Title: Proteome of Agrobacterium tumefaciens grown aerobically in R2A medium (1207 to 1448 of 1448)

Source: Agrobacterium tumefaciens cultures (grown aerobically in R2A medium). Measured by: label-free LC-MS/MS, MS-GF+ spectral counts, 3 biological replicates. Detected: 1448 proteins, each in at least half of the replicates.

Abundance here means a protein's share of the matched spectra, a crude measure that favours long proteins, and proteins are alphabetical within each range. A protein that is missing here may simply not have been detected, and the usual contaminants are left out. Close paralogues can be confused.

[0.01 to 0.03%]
WP_003497694.1 (hypothetical protein); WP_003500892.1 (hypothetical protein); WP_003502257.1 (hypothetical protein); WP_003502783.1 (LacI family transcriptional regulator); WP_003503970.1 (protelomerase); WP_003504873.1 (hypothetical protein); WP_003504888.1 (peptide ABC transporter permease); WP_003504949.1 (chemotaxis protein CheW); WP_003505172.1 (GntR family transcriptional regulator); WP_003506071.1 (ABC transporter ATP-binding protein); WP_003506083.1 (L-asparagine permease); WP_003506382.1 (oxidoreductase); WP_003506733.1 (glycerol-3-phosphate transporter membrane protein); WP_003507003.1 (short chain dehydrogenase); WP_003507069.1 (hypothetical protein); WP_003507411.1 (hypothetical protein).
WP_003507963.1 (SUF system Fe-S cluster assembly protein); WP_003508553.1 (sarcosine oxidase subunit delta); WP_003508668.1 (nucleoside 2-deoxyribosyltransferase); WP_003509414.1 (hypothetical protein); WP_003509494.1 (L,D-transpeptidase); WP_003509588.1 (short-chain dehydrogenase/reductase); WP_003509729.1 (heme biosynthesis protein HemY); WP_003509804.1 (c-type cytochrome biogenesis protein CcmF); WP_003509891.1 (hydroxyacylglutathione hydrolase); WP_003509902.1 (1-acyl-sn-glycerol-3-phosphate acyltransferase); WP_003509934.1 (thiol:disulfide interchange protein TlpA); WP_003520144.1 (GntR family transcriptional regulator); WP_003521465.1 (N-acetyltransferase); WP_003521585.1 (acyl-ACP phosphodiesterase); WP_003521785.1 (mannonate dehydratase); WP_003522041.1 (sugar ABC transporter substrate-binding protein).
WP_003522234.1 (hypothetical protein); WP_003523147.1 (peptide ABC transporter permease); WP_003523420.1 (invasion protein B); WP_003524575.1 (periplasmic mannitol-binding protein); WP_003524582.1 (sugar ABC transporter permease); WP_006700120.1 (type I pantothenate kinase); WP_020010742.1 (uroporphyrin-III C-methyltransferase); WP_020808150.1 (oxidoreductase); WP_020808499.1 (IclR family transcriptional regulator); WP_020808533.1 (colanic acid biosynthesis glycosyltransferase WcaL); WP_020808568.1 (N-acetyltransferase); WP_020808588.1 (transglutaminase); WP_020808618.1 (membrane protein); WP_020808687.1 (sodium:phosphate symporter); WP_020808784.1 (iron ABC transporter substrate-binding protein); WP_020808798.1 (RNA methyltransferase).
WP_020809027.1 (nitrate/sulfonate/bicarbonate ABC transporter ATP-binding protein); WP_020809120.1 (ABC transporter ATP-binding protein/permease); WP_020809129.1 (potassium transporter); WP_020809132.1 (GGDEF domain-containing protein); WP_020809192.1 (ATP-dependent DNA helicase RecG); WP_020809345.1 (multifunctional 2',3'-cyclic-nucleotide 2'-phosphodiesterase/5'-nucleotidase/3'-nucleotidase); WP_020809403.1 (ABC transporter permease); WP_020809479.1 (mannonate dehydratase); WP_020809518.1 (pyridine nucleotide-disulfide oxidoreductase); WP_020809543.1 (patatin); WP_020809555.1 (dipeptide epimerase); WP_020809664.1 (iron ABC transporter substrate-binding protein, partial); WP_020809700.1 (D-ribose transporter ATP-binding protein); WP_020809742.1 (peroxiredoxin); WP_020809760.1 (NAD kinase); WP_020809832.1 (precorrin-8X methylmutase).
WP_020809924.1 (23S rRNA (adenine(2030)-N(6))-methyltransferase RlmJ); WP_020809932.1 (transcriptional repressor); WP_020809945.1 (bifunctional diaminohydroxyphosphoribosylaminopyrimidine deaminase/5-amino-6-(5-phosphoribosylamino)uracil reductase); WP_020810118.1 (plasmid partitioning protein RepA); WP_020810160.1 (ribokinase); WP_020810247.1 (diaminopimelate decarboxylase); WP_020810521.1 (hydroxyethylthiazole kinase); WP_020810556.1 (photosystem reaction center subunit H); WP_020810891.1 (membrane protein); WP_020811041.1 (2,3-dihydroxybenzoate-AMP ligase); WP_020811073.1 (universal stress protein); WP_020811136.1 (methylated-DNA--protein-cysteine methyltransferase); WP_020811284.1 (histidine kinase, partial); WP_020811338.1 (methyl-accepting chemotaxis protein); WP_020811369.1 (polyphenol oxidase); WP_020811376.1.
WP_020811423.1 (flagellar motor switch protein FliG); WP_020811476.1 (7-cyano-7-deazaguanine synthase); WP_020811573.1 (hypothetical protein); WP_020811581.1 (serine--tRNA ligase); WP_020811583.1 (protein-L-isoaspartate O-methyltransferase, partial); WP_020811684.1 (D-alanyl-D-alanine carboxypeptidase); WP_020811932.1 (apolipoprotein N-acyltransferase); WP_020811991.1 (hypothetical protein); WP_020812001.1 (FkbM family methyltransferase); WP_020812010.1 (pantoate--beta-alanine ligase); WP_020812101.1 (methionine ABC transporter ATP-binding protein); WP_020812147.1 (beta-glucosidase); WP_020812158.1 (anhydro-N-acetylmuramic acid kinase); WP_020812261.1 (proline dipeptidase); WP_020812301.1 (oxidoreductase); WP_020812425.1 (porin, partial).
WP_020812442.1 (16S rRNA maturation RNase YbeY); WP_020812449.1 (methionyl-tRNA formyltransferase); WP_020812658.1 (hypothetical protein); WP_020812660.1 (GntR family transcriptional regulator); WP_020812665.1 (16S rRNA (uracil(1498)-N(3))-methyltransferase); WP_020812986.1 (dihydrodipicolinate synthase family protein); WP_020813086.1 (oxidoreductase); WP_020813263.1 (dihydroxy-acid dehydratase); WP_020813414.1 (excinuclease ABC subunit C, partial); WP_020813426.1 (methylmalonyl-CoA mutase); WP_020813449.1 (EF-P lysine aminoacylase GenX); WP_020813472.1 (hemolysin secretion protein D); WP_020813494.1 (MerR family transcriptional regulator); WP_020813526.1 (dihydrodipicolinate synthase family protein); WP_020813573.1 (pyridoxamine 5'-phosphate oxidase); WP_020813575.1 (DUF4432 domain-containing protein).
WP_031233390.1 ((2Fe-2S)-binding protein); WP_031233616.1 (AP endonuclease); WP_031233630.1 (1-deoxy-D-xylulose-5-phosphate reductoisomerase); WP_031233717.1 (shikimate dehydrogenase); WP_031233755.1 (heparinase); WP_031234094.1 (hemolysin secretion protein D); WP_031234295.1 (NADH:ubiquinone oxidoreductase subunit L, partial); WP_031234318.1 (type VI secretion protein, partial); WP_031234452.1 (sodium:proton antiporter); WP_031234467.1 (gluconokinase); WP_049832356.1 (urease-associated protein).

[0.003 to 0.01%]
WP_003493611.1 (50S ribosomal protein L34); WP_003497447.1 (cell division ATP-binding protein FtsE); WP_003501996.1 (diguanylate cyclase response regulator); WP_003502452.1 (TetR family transcriptional regulator); WP_003502532.1 (dihydroneopterin aldolase); WP_003503724.1 (peptide deformylase); WP_003505049.1 (2'-5' RNA ligase); WP_003505057.1 (hypothetical protein); WP_003505909.1 (lysophospholipase); WP_003505991.1 (ABC transporter); WP_003506080.1 (GntR family transcriptional regulator); WP_003506206.1 (cell division protein ZapA); WP_003508113.1 (GntR family transcriptional regulator); WP_003508161.1 (sugar ABC transporter ATP-binding protein); WP_003508348.1 (LysR family transcriptional regulator); WP_003508678.1 (ABC transporter ATP-binding protein); WP_003509813.1 (histidine kinase); WP_003510140.1 (aldehyde-activating protein).
WP_003510142.1 (urease subunit beta); WP_003521143.1 (16S rRNA methyltransferase G); WP_003522857.1 (hypothetical protein); WP_003524967.1 (membrane protein); WP_004430414.1 (leucine-responsive regulatory protein); WP_004433417.1 (CYTH domain-containing protein); WP_020012822.1 (macrolide ABC transporter ATP-binding protein); WP_020808475.1 (N-acetyltransferase GCN5); WP_020808525.1 (MlrC domain-containing protein); WP_020808526.1 (MBL fold metallo-hydrolase, partial); WP_020808528.1 (UDP-N-acetyl-D-glucosamine dehydrogenase); WP_020808749.1 (imidazoleglycerol-phosphate dehydratase, partial); WP_020808759.1 (branched-chain amino acid ABC transporter permease); WP_020808792.1 (hybrid-cluster NAD(P)-dependent oxidoreductase); WP_020808846.1 (inosose isomerase); WP_020808853.1 (acetyl-CoA acetyltransferase); WP_020809012.1 (ABC transporter substrate-binding protein); WP_020809015.1 (agrobactin synthetase subunit F).
WP_020809018.1 (isochorismate synthase EntC); WP_020809029.1 (nitrate ABC transporter substrate-binding protein); WP_020809044.1 (nitrite reductase, copper-containing); WP_020809072.1 (protein involved in C cytochrome biogenesis); WP_020809073.1 (stress responsive protein); WP_020809078.1 (cytochrome c oxidase subunit I); WP_020809243.1 (ABC transporter ATP-binding protein); WP_020809245.1 (oxidoreductase); WP_020809254.1 (chitin deacetylase); WP_020809273.1 (gluconolaconase); WP_020809419.1 (hypothetical protein); WP_020809523.1 (hypothetical protein); WP_020809684.1 (precorrin-6Y methyltransferase); WP_020809702.1 (D-galactarate dehydratase); WP_020809710.1 (tRNA uridine-5-carboxymethylaminomethyl(34) synthesis GTPase MnmE); WP_020809785.1 (phospholipase); WP_020809928.1 (phosphoribosylglycinamide formyltransferase); WP_020810166.1 (dihydrodipicolinate synthase family protein).
WP_020810227.1 (activator of HSP90 ATPase); WP_020810273.1 (DNA ligase (NAD(+)) LigA); WP_020810370.1 (GntR family transcriptional regulator); WP_020810372.1 (hypothetical protein); WP_020810423.1 (pyrimidine utilization protein C); WP_020810517.1 (D-amino acid dehydrogenase small subunit); WP_020810530.1 (aryl-alcohol dehydrogenase); WP_020810608.1 (gamma-glutamyltransferase); WP_020810643.1 (hypothetical protein); WP_020810644.1 (hypothetical protein); WP_020810729.1 (phosphoserine aminotransferase, partial); WP_020810790.1 (hypothetical protein); WP_020810818.1 (agmatinase); WP_020810827.1 (transcriptional regulator); WP_020810858.1 (ABC transporter ATP-binding protein); WP_020810946.1 (NADH-quinone oxidoreductase subunit H); WP_020810981.1 (MFS transporter); WP_020811035.1 (siderophore-interacting protein).
WP_020811037.1 (agrobactin synthetase subunit F); WP_020811084.1 (LacI family transcriptional regulator); WP_020811149.1 (undecaprenyl-phosphate glucose phosphotransferase); WP_020811176.1 (zinc-binding dehydrogenase); WP_020811202.1 (coproporphyrinogen III oxidase); WP_020811205.1 (nitrogen regulatory protein, partial); WP_020811278.1 (MBL fold metallo-hydrolase); WP_020811279.1 (hypothetical protein); WP_020811420.1 (ATP synthase subunit beta, partial); WP_020811620.1 (methyltransferase); WP_020811630.1 (branched-chain amino acid ABC transporter permease); WP_020811701.1 (Nrd protein); WP_020811717.1 (hypothetical protein); WP_020811781.1 (isoleucine--tRNA ligase); WP_020811947.1 (ribosomal large subunit pseudouridine synthase D, partial); WP_020812075.1 (arginyltransferase, partial); WP_020812104.1 (hypothetical protein); WP_020812105.1 (CHAD domain-containing protein).
WP_020812250.1 (adenylate cyclase); WP_020812464.1 (N-acetylmuramoyl-L-alanine amidase, partial); WP_020812611.1 (molecular chaperone DnaJ, partial); WP_020812631.1 (NAD(FAD)-utilizing dehydrogenase, partial); WP_020812651.1 (hypothetical protein); WP_020812657.1 (LysR family transcriptional regulator); WP_020812663.1 (DNA mismatch repair protein MutT); WP_020812702.1 (ABC transporter ATP-binding protein); WP_020812893.1 (hypothetical protein, partial); WP_020813084.1 (hypothetical protein); WP_020813174.1 (polysaccharide deacetylase); WP_020813213.1 (glutathione ABC transporter ATP-binding protein); WP_020813267.1 (peptide ABC transporter); WP_020813366.1 (membrane protein); WP_020813479.1 (ABC transporter substrate-binding protein); WP_020813489.1 (GntR family transcriptional regulator); WP_020813527.1 (ABC transporter ATP-binding protein, partial); WP_031233491.1 (cyclic pyranopterin phosphate synthase MoaA).
WP_031233618.1 (glycerol-3-phosphatase); WP_031233759.1 (uroporphyrinogen decarboxylase); WP_031233804.1 (MarR family transcriptional regulator, partial); WP_031233862.1 (hypothetical protein); WP_031234161.1 (sugar ABC transporter substrate-binding protein); WP_031234280.1 (hemolysin D); WP_031234340.1 (hypothetical protein, partial); WP_031234390.1 (MBL fold metallo-hydrolase); WP_031234408.1 (DNA-binding protein, partial); WP_031234440.1 (zinc ABC transporter substrate-binding protein, partial); WP_031234456.1 (1-deoxy-D-xylulose-5-phosphate reductoisomerase).